Dmel\CG10237, LD41874p in Drosophila melanogaster

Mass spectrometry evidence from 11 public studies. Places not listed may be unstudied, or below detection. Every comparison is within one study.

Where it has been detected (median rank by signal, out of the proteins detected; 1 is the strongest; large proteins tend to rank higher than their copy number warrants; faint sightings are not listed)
head	#620 of 5300 (3 studies, 96 to 640)
prepupa	#1500 of 6900 (1 study)
whole body	#1200 of 4300 (2 studies)
female reproductive tract	#1000 of 1700 (1 study)
larva	#2600 of 5000 (1 study)

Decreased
+2 h RPF vs 0 h RPF, in midguts of w1118 Drosophila melanogaster animals: 1.7x (n=4)

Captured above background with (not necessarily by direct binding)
GFP-Muskelin pull-down vs non-transgenic control pull-down, in anti-GFP pull-downs from 0-2 hour old Drosophila melanogaster embryos: quantified only in GFP-Muskelin (n=2)
meta-loop anchor L34_A39 DNA vs control DNA pull-down, in DNA pull-downs of in vitro assembled chromatin from Drosophila melanogaster embryo extract incubated with adult head nuclear extract: 2.1x (n=3)
5' triphosphate dsRNA vs 5' hydroxyl dsRNA, in nucleic acid affinity pull-downs from lysates of whole Drosophila melanogaster flies: 58x (n=3)

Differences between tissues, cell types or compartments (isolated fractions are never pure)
jump muscle vs flight muscle, in Drosophila melanogaster: 1.8x lower (n=2)